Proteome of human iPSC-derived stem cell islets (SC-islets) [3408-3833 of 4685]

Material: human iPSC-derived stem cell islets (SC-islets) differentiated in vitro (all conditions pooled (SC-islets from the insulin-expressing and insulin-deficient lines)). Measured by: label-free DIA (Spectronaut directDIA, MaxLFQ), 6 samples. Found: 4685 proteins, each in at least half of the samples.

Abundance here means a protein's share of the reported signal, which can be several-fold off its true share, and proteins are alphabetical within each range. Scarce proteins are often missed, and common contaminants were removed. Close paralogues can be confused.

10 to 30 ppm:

| Gene | Protein id | Protein name |
| --- | --- | --- |
| ABCG2 | Q9UNQ0 | Broad substrate specificity ATP-binding cassette transporter ABCG2 |
| ABHD10 | Q9NUJ1 | Palmitoyl-protein thioesterase ABHD10, mitochondrial |
| ACOT2/ACOT1 | P49753 | Acyl-coenzyme A thioesterase 2, mitochondrial |
| ACOT8 | O14734 | Acyl-coenzyme A thioesterase 8 |
| ACSL1 | P33121 | Long-chain-fatty-acid--CoA ligase 1 |
| ACYP1 | P07311 | Acylphosphatase-1 |
| ADGRL2 | A0A6I8PIV6 | Isoform of O95490, Adhesion G protein-coupled receptor L2 |
| ADH1A | P07327 | Alcohol dehydrogenase 1A |
| ADISSP | Q9GZN8 | Adipose-secreted signaling protein |
| AK6 | Q9Y3D8 | Adenylate kinase isoenzyme 6 |
| ALDH16A1 | Q8IZ83 | Aldehyde dehydrogenase family 16 member A1 |
| ALDH5A1 | P51649 | Succinate-semialdehyde dehydrogenase, mitochondrial |
| ALG8 | Q9BVK2 | Dolichyl pyrophosphate Glc1Man9GlcNAc2 alpha-1,3-glucosyltransferase |
| ALG9 | Q9H6U8 | Alpha-1,2-mannosyltransferase ALG9 |
| ANKRD16 | Q6P6B7 | Ankyrin repeat domain-containing protein 16 |
| ANKS1A | Q92625 | Ankyrin repeat and SAM domain-containing protein 1A |
| ANXA13 | P27216 | Annexin A13 |
| AP1G2 | O75843 | AP-1 complex subunit gamma-like 2 |
| APLP1 | P51693 | Amyloid beta precursor like protein 1 |
| APOOL | Q6UXV4 | MICOS complex subunit MIC27 |
| ARFGAP1 | Q8N6T3 | ADP-ribosylation factor GTPase-activating protein 1 |
| ARFGEF1 | Q9Y6D6 | Brefeldin A-inhibited guanine nucleotide-exchange protein 1 |
| ARHGAP18 | Q8N392 | Rho GTPase-activating protein 18 |
| ARHGAP35 | Q9NRY4 | Rho GTPase-activating protein 35 |
| ARHGEF1 | Q92888 | Rho guanine nucleotide exchange factor 1 |
| ARL2 | P36404 | ADP-ribosylation factor-like protein 2 |
| ARX | Q96QS3 | Homeobox protein ARX |
| ASPSCR1 | Q9BZE9 | Tether containing UBX domain for GLUT4 |
| ATG4B | Q9Y4P1 | Cysteine protease ATG4B |
| ATG7 | O95352 | Ubiquitin-like modifier-activating enzyme ATG7 |
| ATL2 | Q8NHH9 | Atlastin-2 |
| AVL9 | Q8NBF6 | Late secretory pathway protein AVL9 homolog |
| BAG3 | O95817 | BAG family molecular chaperone regulator 3 |
| BCL10 | O95999 | B-cell lymphoma/leukemia 10 |
| BPGM | P07738 | Bisphosphoglycerate mutase |
| BRD7 | Q9NPI1 | Bromodomain-containing protein 7 |
| BTAF1 | O14981 | TATA-binding protein-associated factor 172 |
| C17orf75 | Q9HAS0 | Protein Njmu-R1 |
| C1orf52 | Q8N6N3 | UPF0690 protein C1orf52 |
| C2CD4C | Q8TF44 | C2 calcium-dependent domain-containing protein 4C |
| CA3 | P07451 | Carbonic anhydrase 3 |
| CACTIN | Q8WUQ7 | Splicing factor Cactin |
| CASP7 | P55210 | Caspase-7 |
| CBS | P35520 | Cystathionine beta-synthase |
| CBX8 | Q9HC52 | Chromobox protein homolog 8 |
| CC2D1B | Q5T0F9 | Coiled-coil and C2 domain-containing protein 1B |
| CCDC117 | Q8IWD4 | Coiled-coil domain-containing protein 117 |
| CCDC88C | Q9P219 | Protein Daple |
| CCDC91 | Q7Z6B0 | Coiled-coil domain-containing protein 91 |
| CDC42BPB | Q9Y5S2 | Serine/threonine-protein kinase MRCK beta |
| CDH4 | P55283 | Cadherin-4 |
| CDK2 | P24941 | Cyclin-dependent kinase 2 |
| CDK4 | P11802 | Cyclin-dependent kinase 4 |
| CENPC | Q03188 | Centromere protein C |
| CHD1L | Q86WJ1 | Chromodomain-helicase-DNA-binding protein 1-like |
| CHMP3 | Q9Y3E7 | Charged multivesicular body protein 3 |
| CHST14 | Q8NCH0 | Carbohydrate sulfotransferase 14 |
| CKS1B | P61024 | Cyclin-dependent kinases regulatory subunit 1 |
| CLCN3/CLCN4 | P51790 | H(+)/Cl(-) exchange transporter 3 |
| CLSTN2 | Q9H4D0 | Calsyntenin-2 |
| CMAS | Q8NFW8 | N-acylneuraminate cytidylyltransferase |
| CNNM3 | Q8NE01 | Metal transporter CNNM3 |
| CNOT10 | Q9H9A5 | CCR4-NOT transcription complex subunit 10 |
| COG4 | Q9H9E3 | Conserved oligomeric Golgi complex subunit 4 |
| COG5 | Q9UP83 | Conserved oligomeric Golgi complex subunit 5 |
| COG6 | Q9Y2V7 | Conserved oligomeric Golgi complex subunit 6 |
| COMMD3 | Q9UBI1 | COMM domain-containing protein 3 |
| COQ8B | Q96D53 | Atypical kinase COQ8B, mitochondrial |
| CRACD | Q6ZU35 | Capping protein-inhibiting regulator of actin dynamics |
| CRNKL1 | Q9BZJ0 | Crooked neck-like protein 1 |
| CRYM | Q14894 | Ketimine reductase mu-crystallin |
| CTDP1 | Q9Y5B0 | RNA polymerase II subunit A C-terminal domain phosphatase |
| CTTNBP2NL | Q9P2B4 | CTTNBP2 N-terminal-like protein |
| CYBC1 | Q9BQA9 | Cytochrome b-245 chaperone 1 |
| DAP3 | P51398 | Small ribosomal subunit protein mS29 |
| DARS2 | Q6PI48 | Aspartate--tRNA ligase, mitochondrial |
| DAXX | Q9UER7 | Death domain-associated protein 6 |
| DCHS1 | Q96JQ0 | Protocadherin-16 |
| DCLK1 | O15075 | Serine/threonine-protein kinase DCLK1 |
| DCP1B | Q8IZD4 | mRNA-decapping enzyme 1B |
| DCTN6 | O00399 | Dynactin subunit 6 |
| DDI2 | Q5TDH0 | Protein DDI1 homolog 2 |
| DHX16 | O60231 | Pre-mRNA-splicing factor ATP-dependent RNA helicase DHX16 |
| DHX37 | Q8IY37 | Probable ATP-dependent RNA helicase DHX37 |
| DICER1 | Q9UPY3 | Endoribonuclease Dicer |
| DNAJA3 | Q96EY1 | DnaJ homolog subfamily A member 3, mitochondrial |
| DNAJB2 | P25686 | DnaJ homolog subfamily B member 2 |
| DPH5 | Q9H2P9 | Diphthine methyl ester synthase |
| EDEM3 | Q9BZQ6 | ER degradation-enhancing alpha-mannosidase-like protein 3 |
| EDIL3 | O43854 | EGF-like repeat and discoidin I-like domain-containing protein 3 |
| EEFSEC | P57772 | Selenocysteine-specific elongation factor |
| EHD4 | Q9H223 | EH domain-containing protein 4 |
| EIF2A | Q9BY44 | Eukaryotic translation initiation factor 2A |
| EIF2B1 | Q14232 | Translation initiation factor eIF2B subunit alpha |
| EIF2B2 | P49770 | Translation initiation factor eIF2B subunit beta |
| EIF2B5 | Q13144 | Translation initiation factor eIF2B subunit epsilon |
| EIF3M | Q7L2H7 | Eukaryotic translation initiation factor 3 subunit M |
| EIF4E2 | O60573 | Eukaryotic translation initiation factor 4E type 2 |
| ELP2 | Q6IA86 | Elongator complex protein 2 |
| EMG1 | Q92979 | Ribosomal RNA small subunit methyltransferase NEP1 |
| EPB41L2 | O43491 | Band 4.1-like protein 2 |
| EPM2A | B3EWF7 | Laforin, isoform 9 |
| EPN2 | O95208 | Epsin-2 |
| ERICH1 | Q86X53 | Glutamate-rich protein 1 |
| ERLEC1 | Q96DZ1 | Endoplasmic reticulum lectin 1 |
| ESF1 | Q9H501 | ESF1 homolog |
| ESYT2 | A0FGR8 | Extended synaptotagmin-2 |
| ETFDH | Q16134 | Electron transfer flavoprotein-ubiquinone oxidoreductase, mitochondrial |
| EXOC1 | Q9NV70 | Exocyst complex component 1 |
| EXOC4 | Q96A65 | Exocyst complex component 4 |
| EXOC8 | Q8IYI6 | Exocyst complex component 8 |
| F8A1 | P23610 | 40-kDa huntingtin-associated protein |
| FAM162B | Q5T6X4 | Protein FAM162B |
| FAM20B | O75063 | Glycosaminoglycan xylosylkinase |
| FAM91A1 | Q658Y4 | Protein FAM91A1 |
| FBXO21 | O94952 | F-box only protein 21 |
| FHIP1B | Q8N612 | FHF complex subunit HOOK-interacting protein 1B |
| FIBP | O43427 | Acidic fibroblast growth factor intracellular-binding protein |
| FILIP1L | Q4L180 | Filamin A-interacting protein 1-like |
| FKBP7 | Q9Y680 | Peptidyl-prolyl cis-trans isomerase FKBP7 |
| FKBP8 | Q14318 | Peptidyl-prolyl cis-trans isomerase FKBP8 |
| FOXA1 | P55317 | Hepatocyte nuclear factor 3-alpha |
| FOXA2 | Q9Y261 | Hepatocyte nuclear factor 3-beta |
| FREM2 | Q5SZK8 | FRAS1-related extracellular matrix protein 2 |
| FRG1 | Q14331 | Protein FRG1 |
| FYTTD1 | Q96QD9 | UAP56-interacting factor |
| GABPA | Q06546 | GA-binding protein alpha chain |
| GAK | O14976 | Cyclin-G-associated kinase |
| GALK2 | Q01415 | N-acetylgalactosamine kinase |
| GATA6 | Q92908 | Transcription factor GATA-6 |
| GCC2 | Q8IWJ2 | GRIP and coiled-coil domain-containing protein 2 |
| GDAP1L1 | Q96MZ0 | Ganglioside-induced differentiation-associated protein 1-like 1 |
| GDPD1 | Q8N9F7 | Lysophospholipase D GDPD1 |
| GEMIN4 | P57678 | Gem-associated protein 4 |
| GLDC | P23378 | Glycine dehydrogenase (decarboxylating), mitochondrial |
| GNL1 | P36915 | Guanine nucleotide-binding protein-like 1 |
| GNL2 | Q13823 | Nucleolar GTP-binding protein 2 |
| GPS2 | Q13227 | G protein pathway suppressor 2 |
| GSE1 | Q14687 | Genetic suppressor element 1 |
| GSK3B | P49841 | Glycogen synthase kinase-3 beta |
| GSPT2 | Q8IYD1 | Eukaryotic peptide chain release factor GTP-binding subunit ERF3B |
| GSTT1 | P30711 | Glutathione S-transferase theta-1 |
| GTF3C4 | Q9UKN8 | General transcription factor 3C polypeptide 4 |
| GXYLT1 | Q4G148 | Glucoside xylosyltransferase 1 |
| HACL1 | Q9UJ83 | 2-hydroxyacyl-CoA lyase 1 |
| HDAC6 | Q9UBN7 | Protein deacetylase HDAC6 |
| HEATR1 | Q9H583 | HEAT repeat-containing protein 1 |
| HEMK2 | Q9Y5N5 | Methyltransferase HEMK2 |
| HOOK3 | Q86VS8 | Protein Hook homolog 3 |
| HSD11B2 | P80365 | 11-beta-hydroxysteroid dehydrogenase type 2 |
| HSDL1 | Q3SXM5 | Inactive hydroxysteroid dehydrogenase-like protein 1 |
| HSF1 | Q00613 | Heat shock factor protein 1 |
| HSPA14 | Q0VDF9 | Heat shock 70 kDa protein 14 |
| HSPBP1 | Q9NZL4 | Hsp70-binding protein 1 |
| IGFBP6 | P24592 | Insulin-like growth factor-binding protein 6 |
| IMP3 | Q9NV31 | U3 small nucleolar ribonucleoprotein protein IMP3 |
| IMPA2 | O14732 | Inositol monophosphatase 2 |
| INF2 | Q27J81 | Inverted formin-2 |
| INTS12 | Q96CB8 | Integrator complex subunit 12 |
| ITPK1 | Q13572 | Inositol-tetrakisphosphate 1-kinase |
| KAT8 | Q9H7Z6 | Histone acetyltransferase KAT8 |
| KCTD1 | Q719H9 | BTB/POZ domain-containing protein KCTD1 |
| KDM3B | Q7LBC6 | Lysine-specific demethylase 3B |
| KHDC4 | Q7Z7F0 | KH homology domain-containing protein 4 |
| KHNYN | O15037 | Protein KHNYN |
| KIAA1217 | Q5T5P2 | Sickle tail protein homolog |
| KIAA2013 | Q8IYS2 | Uncharacterized protein KIAA2013 |
| KLF3 | P57682 | Krueppel-like factor 3 |
| KTI12 | Q96EK9 | Protein KTI12 homolog |
| LACTB | P83111 | Serine beta-lactamase-like protein LACTB, mitochondrial |
| LARS2 | Q15031 | Leucine--tRNA ligase, mitochondrial |
| LEFTY2 | O00292 | Left-right determination factor 2 |
| LRATD2 | Q96KN1 | Protein LRATD2 |
| LSG1 | Q9H089 | Large subunit GTPase 1 homolog |
| LTBP1 | Q14766 | Latent-transforming growth factor beta-binding protein 1 |
| LUZP1 | Q86V48 | Leucine zipper protein 1 |
| MAGED2 | Q9UNF1 | Melanoma-associated antigen D2 |
| MAGI1 | Q96QZ7 | Membrane-associated guanylate kinase, WW and PDZ domain-containing protein 1 |
| MAN1A2 | O60476 | Mannosyl-oligosaccharide 1,2-alpha-mannosidase IB |
| MAN1B1 | Q9UKM7 | Endoplasmic reticulum mannosyl-oligosaccharide 1,2-alpha-mannosidase |
| MAP7D1 | Q3KQU3 | MAP7 domain-containing protein 1 |
| MAPK3 | P27361 | Mitogen-activated protein kinase 3 |
| MARK2 | Q7KZI7 | Serine/threonine-protein kinase MARK2 |
| MBLAC2 | Q68D91 | Acyl-coenzyme A thioesterase MBLAC2 |
| MED15 | Q96RN5 | Mediator of RNA polymerase II transcription subunit 15 |
| MED23 | Q9ULK4 | Mediator of RNA polymerase II transcription subunit 23 |
| MED27 | Q6P2C8 | Mediator of RNA polymerase II transcription subunit 27 |
| MEMO1 | Q9Y316 | Protein MEMO1 |
| METTL3 | Q86U44 | N(6)-adenosine-methyltransferase catalytic subunit METTL3 |
| MINDY1 | Q8N5J2 | Ubiquitin carboxyl-terminal hydrolase MINDY-1 |
| MIOS | Q9NXC5 | GATOR2 complex protein MIOS |
| MIPEP | Q99797 | Mitochondrial intermediate peptidase |
| MKRN2 | Q9H000 | E3 ubiquitin-protein ligase makorin-2 |
| MLF2 | Q15773 | Myeloid leukemia factor 2 |
| MMGT1 | Q8N4V1 | ER membrane protein complex subunit 5 |
| MNAT1 | P51948 | CDK-activating kinase assembly factor MAT1 |
| MORF4L1 | Q9UBU8 | Mortality factor 4-like protein 1 |
| MORF4L2 | Q15014 | Mortality factor 4-like protein 2 |
| MPG | P29372 | DNA-3-methyladenine glycosylase |
| MPHOSPH6 | Q99547 | M-phase phosphoprotein 6 |
| MPHOSPH8 | Q99549 | M-phase phosphoprotein 8 |
| MPPED2 | Q15777 | Metallophosphoesterase MPPED2 |
| MRPL15 | Q9P015 | Large ribosomal subunit protein uL15m |
| MRPL3 | P09001 | Large ribosomal subunit protein uL3m |
| MRPL45 | Q9BRJ2 | Large ribosomal subunit protein mL45 |
| MRTFB | Q9ULH7 | Myocardin-related transcription factor B |
| MRTO4 | Q9UKD2 | mRNA turnover protein 4 homolog |
| MTARC1 | Q5VT66 | Mitochondrial amidoxime-reducing component 1 |
| MTHFD1L | Q6UB35 | Monofunctional C1-tetrahydrofolate synthase, mitochondrial |
| MTHFD2 | P13995 | Bifunctional methylenetetrahydrofolate dehydrogenase/cyclohydrolase, mitochondrial |
| MVK | Q03426 | Mevalonate kinase |
| N4BP2 | Q86UW6 | NEDD4-binding protein 2 |
| NAA20 | P61599 | N-alpha-acetyltransferase 20 |
| NAAA | Q02083 | N-acylethanolamine-hydrolyzing acid amidase |
| NAGPA | Q9UK23 | N-acetylglucosamine-1-phosphodiester alpha-N-acetylglucosaminidase |
| NAT10 | Q9H0A0 | RNA cytidine acetyltransferase |
| NAV1 | Q8NEY1 | Neuron navigator 1 |
| NCAPD2 | Q15021 | Condensin complex subunit 1 |
| NCAPG | Q9BPX3 | Condensin complex subunit 3 |
| NCDN | Q9UBB6 | Neurochondrin |
| NCOA6 | Q14686 | Nuclear receptor coactivator 6 |
| NDE1 | Q9NXR1 | Nuclear distribution protein nudE homolog 1 |
| NDUFAF1 | Q9Y375 | Complex I intermediate-associated protein 30, mitochondrial |
| NDUFAF3 | Q9BU61 | NADH dehydrogenase [ubiquinone] 1 alpha subcomplex assembly factor 3 |
| NDUFAF7 | Q7L592 | Protein arginine methyltransferase NDUFAF7, mitochondrial |
| NDUFV2 | P19404 | NADH dehydrogenase [ubiquinone] flavoprotein 2, mitochondrial |
| NECTIN1 | Q15223 | Nectin-1 |
| NIFK | Q9BYG3 | MKI67 FHA domain-interacting nucleolar phosphoprotein |
| NKIRAS2 | Q9NYR9 | NF-kappa-B inhibitor-interacting Ras-like protein 2 |
| NME3 | Q13232 | Nucleoside diphosphate kinase 3 |
| NME6 | O75414 | Nucleoside diphosphate kinase 6 |
| NME7 | Q9Y5B8 | Nucleoside diphosphate kinase homolog 7 |
| NMNAT1 | Q9HAN9 | Nicotinamide/nicotinic acid mononucleotide adenylyltransferase 1 |
| NOC4L | Q9BVI4 | Nucleolar complex protein 4 homolog |
| NOL12 | Q9UGY1 | Nucleolar protein 12 |
| NSMCE3 | Q96MG7 | Non-structural maintenance of chromosomes element 3 homolog |
| NUBP2 | Q9Y5Y2 | Cytosolic Fe-S cluster assembly factor NUBP2 |
| NUDCD3 | Q8IVD9 | NudC domain-containing protein 3 |
| NUDT15 | Q9NV35 | Nucleotide triphosphate diphosphatase NUDT15 |
| NUDT19 | A8MXV4 | Acyl-coenzyme A diphosphatase NUDT19 |
| NUP37 | Q8NFH4 | Nucleoporin Nup37 |
| NUP85 | Q9BW27 | Nuclear pore complex protein Nup85 |
| NVL | O15381 | Nuclear valosin-containing protein-like |
| NXF1 | Q9UBU9 | Nuclear RNA export factor 1 |
| OCRL | Q01968 | Inositol polyphosphate 5-phosphatase OCRL |
| ODR4 | Q5SWX8 | Protein odr-4 homolog |
| OSBPL8 | Q9BZF1 | Oxysterol-binding protein-related protein 8 |
| OSBPL9 | Q96SU4 | Oxysterol-binding protein-related protein 9 |
| OTULIN | Q96BN8 | Ubiquitin thioesterase otulin |
| PALS1 | Q8N3R9 | Protein PALS1 |
| PANK4 | Q9NVE7 | 4'-phosphopantetheine phosphatase |
| PARN | A0A494BZW7 | Isoform of O95453, Poly(A)-specific ribonuclease PARN |
| PCCA | P05165 | Propionyl-CoA carboxylase alpha chain, mitochondrial |
| PCDHA4 | Q9UN74 | Protocadherin alpha-4 |
| PCID2 | Q5JVF3 | PCI domain-containing protein 2 |
| PCSK5 | Q92824 | Proprotein convertase subtilisin/kexin type 5 |
| PDGFD | Q9GZP0 | Platelet-derived growth factor D |
| PDLIM7 | Q9NR12 | PDZ and LIM domain protein 7 |
| PELO | Q9BRX2 | Protein pelota homolog |
| PGM2L1 | Q6PCE3 | Glucose 1,6-bisphosphate synthase |
| PHF14 | O94880 | PHD finger protein 14 |
| PKN2 | Q16513 | Serine/threonine-protein kinase N2 |
| PLCD1 | P51178 | 1-phosphatidylinositol 4,5-bisphosphate phosphodiesterase delta-1 |
| PNISR | Q8TF01 | Arginine/serine-rich protein PNISR |
| PNPLA6 | Q8IY17 | Patatin-like phospholipase domain-containing protein 6 |
| PODXL | O00592 | Podocalyxin |
| POGK | Q9P215 | Pogo transposable element with KRAB domain |
| POGLUT3 | Q7Z4H8 | Protein O-glucosyltransferase 3 |
| POLA2 | Q14181 | DNA polymerase alpha subunit B |
| POLD1 | P28340 | DNA polymerase delta catalytic subunit |
| PPFIA1 | Q13136 | Liprin-alpha-1 |
| PPIL4 | Q8WUA2 | Peptidyl-prolyl cis-trans isomerase-like 4 |
| PPP1R11 | O60927 | E3 ubiquitin-protein ligase PPP1R11 |
| PPP1R9A | Q9ULJ8 | Neurabin-1 |
| PPP4C | P60510 | Serine/threonine-protein phosphatase 4 catalytic subunit |
| PPP4R1 | Q8TF05 | Serine/threonine-protein phosphatase 4 regulatory subunit 1 |
| PPP6C | O00743 | Serine/threonine-protein phosphatase 6 catalytic subunit |
| PRIM2 | P49643 | DNA primase large subunit |
| PRKAB2 | O43741 | 5'-AMP-activated protein kinase subunit beta-2 |
| PRKACA | P17612 | cAMP-dependent protein kinase catalytic subunit alpha |
| PRKD1 | Q15139 | Serine/threonine-protein kinase D1 |
| PRPF38A | Q8NAV1 | Pre-mRNA-splicing factor 38A |
| PTPN12 | Q05209 | Tyrosine-protein phosphatase non-receptor type 12 |
| PTPRK | Q15262 | Receptor-type tyrosine-protein phosphatase kappa |
| PTRH2 | Q9Y3E5 | Peptidyl-tRNA hydrolase 2, mitochondrial |
| PUS7 | Q96PZ0 | Pseudouridylate synthase 7 homolog |
| PYCR2 | Q96C36 | Pyrroline-5-carboxylate reductase 2 |
| PYCR3 | Q53H96 | Pyrroline-5-carboxylate reductase 3 |
| PYGL | P06737 | Glycogen phosphorylase, liver form |
| QSOX2 | Q6ZRP7 | Sulfhydryl oxidase 2 |
| RAB3C | Q96E17 | Ras-related protein Rab-3C |
| RAB3GAP1 | Q15042 | Rab3 GTPase-activating protein catalytic subunit |
| RAB3GAP2 | Q9H2M9 | Rab3 GTPase-activating protein non-catalytic subunit |
| RAB8A | P61006 | Ras-related protein Rab-8A |
| RALGAPB | Q86X10 | Ral GTPase-activating protein subunit beta |
| RANGRF | Q9HD47 | Ran guanine nucleotide release factor |
| RBBP6 | Q7Z6E9 | E3 ubiquitin-protein ligase RBBP6 |
| RBM28 | Q9NW13 | RNA-binding protein 28 |
| RBM33 | H0Y3K4 | Isoform of Q96EV2, RNA-binding protein 33 |
| RBM45 | Q8IUH3 | RNA-binding protein 45 |
| RBM5 | P52756 | RNA-binding protein 5 |
| RBPMS2 | Q6ZRY4 | RNA-binding protein with multiple splicing 2 |
| RCOR2 | Q8IZ40 | REST corepressor 2 |
| RER1 | O15258 | Protein RER1 |
| RFX3 | P48380 | Transcription factor RFX3 |
| RFX5 | P48382 | DNA-binding protein RFX5 |
| RIGI | O95786 | Antiviral innate immune response receptor RIG-I |
| RIOX1 | Q9H6W3 | Ribosomal oxygenase 1 |
| RPS6KB1 | P23443 | Ribosomal protein S6 kinase beta-1 |
| RPUSD2 | Q8IZ73 | Pseudouridylate synthase RPUSD2 |
| RRAS2 | P62070 | Ras-related protein R-Ras2 |
| RRP36 | Q96EU6 | Ribosomal RNA processing protein 36 homolog |
| RTCA | O00442 | RNA 3'-terminal phosphate cyclase |
| RTKN | Q9BST9 | Rhotekin |
| RTL1 | A6NKG5 | Retrotransposon-like protein 1 |
| RTN4RL2 | Q86UN3 | Reticulon-4 receptor-like 2 |
| SAMD4B | Q5PRF9 | Protein Smaug homolog 2 |
| SDCBP | O00560 | Syntenin-1 |
| SEC24A | O95486 | Protein transport protein Sec24A |
| SEC24D | O94855 | Protein transport protein Sec24D |
| SEL1L | Q9UBV2 | Protein sel-1 homolog 1 |
| SEPHS2 | Q99611 | Selenide, water dikinase 2 |
| SEPTIN5 | Q99719 | Septin-5 |
| SGF29 | Q96ES7 | SAGA-associated factor 29 |
| SIRT5 | Q9NXA8 | NAD-dependent protein deacylase sirtuin-5, mitochondrial |
| SLC12A7 | Q9Y666 | Solute carrier family 12 member 7 |
| SLC1A5 | Q15758 | Neutral amino acid transporter B(0) |
| SLC25A53 | Q5H9E4 | Solute carrier family 25 member 53 |
| SLC29A1 | Q99808 | Equilibrative nucleoside transporter 1 |
| SLC39A7 | Q92504 | Zinc transporter SLC39A7 |
| SLC44A2 | Q8IWA5 | Choline transporter-like protein 2 |
| SLC4A1AP | Q9BWU0 | Kanadaptin |
| SLFN5 | Q08AF3 | Schlafen family member 5 |
| SMAD5 | Q99717 | Mothers against decapentaplegic homolog 5 |
| SMC5 | Q8IY18 | Structural maintenance of chromosomes protein 5 |
| SMPD1 | P17405 | Sphingomyelin phosphodiesterase |
| SMPD4 | Q9NXE4 | Sphingomyelin phosphodiesterase 4 |
| SNAPIN | O95295 | SNARE-associated protein Snapin |
| SNX27 | Q96L92 | Sorting nexin-27 |
| SNX7 | Q9UNH6 | Sorting nexin-7 |
| SOAT1 | P35610 | Sterol O-acyltransferase 1 |
| SPART | Q8N0X7 | Spartin |
| SPATA33 | Q96N06 | Spermatogenesis-associated protein 33 |
| SPIN1 | Q9Y657 | Spindlin-1 |
| SPRYD4 | Q8WW59 | SPRY domain-containing protein 4 |
| SQLE | Q14534 | Squalene monooxygenase |
| SRXN1 | Q9BYN0 | Sulfiredoxin-1 |
| STARD3NL | O95772 | STARD3 N-terminal-like protein |
| STAT5B | P51692 | Signal transducer and activator of transcription 5B |
| STAU2 | Q9NUL3 | Double-stranded RNA-binding protein Staufen homolog 2 |
| STT3B | Q8TCJ2 | Dolichyl-diphosphooligosaccharide--protein glycosyltransferase subunit STT3B |
| STX17 | P56962 | Syntaxin-17 |
| STX7 | O15400 | Syntaxin-7 |
| STXBP3 | O00186 | Syntaxin-binding protein 3 |
| STXBP4 | Q6ZWJ1 | Syntaxin-binding protein 4 |
| SUFU | Q9UMX1 | Suppressor of fused homolog |
| SUPV3L1 | Q8IYB8 | ATP-dependent RNA helicase SUPV3L1, mitochondrial |
| SVIL | O95425 | Supervillin |
| SVIP | Q8NHG7 | Small VCP/p97-interacting protein |
| SYN1 | P17600 | Synapsin-1 |
| SYNRG | Q9UMZ2 | Synergin gamma |
| SYT13 | Q7L8C5 | Synaptotagmin-13 |
| SYT5 | O00445 | Synaptotagmin-5 |
| TAB2 | Q9NYJ8 | TGF-beta-activated kinase 1 and MAP3K7-binding protein 2 |
| TBCD | Q9BTW9 | Tubulin-specific chaperone D |
| TBCE | Q15813 | Tubulin-specific chaperone E |
| TBL2 | Q9Y4P3 | Transducin beta-like protein 2 |
| TCAF1 | Q9Y4C2 | TRPM8 channel-associated factor 1 |
| TCP11L1 | Q9NUJ3 | T-complex protein 11-like protein 1 |
| TDP1 | Q9NUW8 | Tyrosyl-DNA phosphodiesterase 1 |
| TESC | Q96BS2 | Calcineurin B homologous protein 3 |
| TFIP11 | Q9UBB9 | Tuftelin-interacting protein 11 |
| TGFBI | Q15582 | Transforming growth factor-beta-induced protein ig-h3 |
| THAP4 | Q8WY91 | Peroxynitrite isomerase THAP4 |
| THOC5 | Q13769 | THO complex subunit 5 |
| TIGAR | Q9NQ88 | Fructose-2,6-bisphosphatase TIGAR |
| TIMMDC1 | Q9NPL8 | Complex I assembly factor TIMMDC1, mitochondrial |
| TMED3 | Q9Y3Q3 | Transmembrane emp24 domain-containing protein 3 |
| TMEM126A | Q9H061 | Transmembrane protein 126A |
| TMEM245 | Q9H330 | Transmembrane protein 245 |
| TMUB1 | Q9BVT8 | Transmembrane and ubiquitin-like domain-containing protein 1 |
| TNFRSF21 | O75509 | Tumor necrosis factor receptor superfamily member 21 |
| TOR1B | O14657 | Torsin-1B |
| TPBG | Q13641 | Trophoblast glycoprotein |
| TRAM1 | Q15629 | Translocating chain-associated membrane protein 1 |
| TRAPPC12 | Q8WVT3 | Trafficking protein particle complex subunit 12 |
| TRIM24 | O15164 | Transcription intermediary factor 1-alpha |
| TRIOBP | Q9H2D6 | TRIO and F-actin-binding protein |
| TRMT1L | Q7Z2T5 | tRNA (guanine(27)-N(2))-dimethyltransferase |
| TSC22D4 | Q9Y3Q8 | TSC22 domain family protein 4 |
| TTC4 | O95801 | Tetratricopeptide repeat protein 4 |
| UAP1 | Q16222 | UDP-N-acetylhexosamine pyrophosphorylase |
| UBE4A | Q14139 | Ubiquitin conjugation factor E4 A |
| UBR7 | Q8N806 | Putative E3 ubiquitin-protein ligase UBR7 |
| UFSP2 | Q9NUQ7 | Ufm1-specific protease 2 |
| UGGT2 | Q9NYU1 | UDP-glucose:glycoprotein glucosyltransferase 2 |
| UHRF1 | Q96T88 | E3 ubiquitin-protein ligase UHRF1 |
| UNC13B | O14795 | Protein unc-13 homolog B |
| UPF3B | Q9BZI7 | Regulator of nonsense transcripts 3B |
| UQCC1 | Q9NVA1 | Ubiquinol-cytochrome c reductase complex assembly factor 1 |
| UTP4 | Q969X6 | U3 small nucleolar RNA-associated protein 4 homolog |
| UXS1 | Q8NBZ7 | UDP-glucuronic acid decarboxylase 1 |
| VAMP3 | Q15836 | Vesicle-associated membrane protein 3 |
| VAV2 | P52735 | Guanine nucleotide exchange factor VAV2 |
| VPS16 | Q9H269 | Vacuolar protein sorting-associated protein 16 homolog |
| VPS33A | Q96AX1 | Vacuolar protein sorting-associated protein 33A |
| VPS52 | Q8N1B4 | Vacuolar protein sorting-associated protein 52 homolog |
| VRK3 | Q8IV63 | Serine/threonine-protein kinase VRK3 |
| VSIG1 | Q86XK7 | V-set and immunoglobulin domain-containing protein 1 |
| VWA5A | O00534 | von Willebrand factor A domain-containing protein 5A |
| WAC | Q9BTA9 | WW domain-containing adapter protein with coiled-coil |
| WDR3 | Q9UNX4 | WD repeat-containing protein 3 |
| WDR91 | A4D1P6 | WD repeat-containing protein 91 |
| WLS | Q5T9L3 | Protein wntless homolog |
| XPOT | O43592 | Exportin-T |
| YIF1A | O95070 | Protein YIF1A |
| YTHDF2 | Q9Y5A9 | YTH domain-containing family protein 2 |
| ZC3H13 | Q5T200 | Zinc finger CCCH domain-containing protein 13 |
| ZFP91 | Q96JP5 | E3 ubiquitin-protein ligase ZFP91 |
| ZMYM4 | Q5VZL5 | Zinc finger MYM-type protein 4 |
| ZNF143 | P52747 | Zinc finger protein 143 |
| ZNF358 | Q9NW07 | Zinc finger protein 358 |
| ZNF444 | Q8N0Y2 | Zinc finger protein 444 |
| ZNF48 | Q96MX3 | Zinc finger protein 48 |
| ZNF787 | Q6DD87 | Zinc finger protein 787 |
| ZNRF2 | Q8NHG8 | E3 ubiquitin-protein ligase ZNRF2 |